Rucaparib affinity pull-down from human UWB1.289 BRCA1-null ovarian carcinoma cell lysate, with and without free-drug competition

Lysates of UWB1.289 cells, a high-grade serous ovarian carcinoma line that lacks functional BRCA1, were incubated with beads carrying immobilized rucaparib. In the comparison samples the lysate was first incubated with an excess of free rucaparib, which occupies specific binding sites and keeps true drug targets off the beads. Proteins recovered much better without competitor are therefore candidate direct targets of rucaparib or stable partners of those targets. Rucaparib is a clinical PARP inhibitor, and BRCA1-deficient cells are especially sensitive to this drug class because they cannot repair DNA breaks by homologous recombination.

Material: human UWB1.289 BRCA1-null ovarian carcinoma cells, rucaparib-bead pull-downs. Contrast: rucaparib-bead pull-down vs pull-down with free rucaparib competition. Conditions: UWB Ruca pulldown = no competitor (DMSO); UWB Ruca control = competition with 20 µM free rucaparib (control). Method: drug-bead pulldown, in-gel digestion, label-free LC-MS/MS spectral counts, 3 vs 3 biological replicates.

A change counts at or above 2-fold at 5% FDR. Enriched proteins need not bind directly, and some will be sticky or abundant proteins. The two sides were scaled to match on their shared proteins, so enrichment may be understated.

Of 5961 proteins compared, 4 were enriched.

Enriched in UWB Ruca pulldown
PARP1 (Poly [ADP-ribose] polymerase 1) [P09874]: 87×, q=0.02; TNKS (Poly [ADP-ribose] polymerase tankyrase-1) [O95271]: 16×, q=0.04.

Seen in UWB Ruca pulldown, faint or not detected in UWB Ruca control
ALDH1B1 (Aldehyde dehydrogenase X, mitochondrial) [P30837]: 3/3 replicates; ALDH2 (Aldehyde dehydrogenase, mitochondrial) [P05091]: 3/3 replicates.

PARP1, the main intended target of rucaparib, is strongly competed (about 87-fold). Tankyrase-1, another member of the PARP family, is also competed, which fits rucaparib's known cross-reactivity with tankyrases. Two mitochondrial aldehyde dehydrogenases, ALDH2 and ALDH1B1, were detected only without competitor and may be off-target binders.